Protein GlcT (glcT) in Staphylococcus aureus [Q2G2N4]

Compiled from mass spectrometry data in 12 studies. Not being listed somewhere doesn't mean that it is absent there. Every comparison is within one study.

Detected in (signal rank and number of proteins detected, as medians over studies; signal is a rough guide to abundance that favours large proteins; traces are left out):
* cultured cells — #1000 of 1500 (9 studies, middle half 840 to 1100)

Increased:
* stationary phase vs exponential phase — Staphylococcus aureus NCTC8325 cultures in Mueller-Hinton broth — 2.9x (n=4)
* crizotinib (0.5x MIC, 1 h) vs untreated — S. aureus Newman cultured in TSB — 1.6x (n=3)
* 16 h vs 3 h of growth — cells of Staphylococcus aureus USA300 LAC grown in TSB — 2x (n=4)
* cefazolin (16 µg/mL) vs untreated — Staphylococcus aureus USA300 JE2 cultures in BHI broth — 1.6x (n=3)

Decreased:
* nanopillar surface NW-850-5 vs smooth titanium control surface — Staphylococcus aureus Newman cells recovered from titanium discs after 24 h — 1.6x (n=3)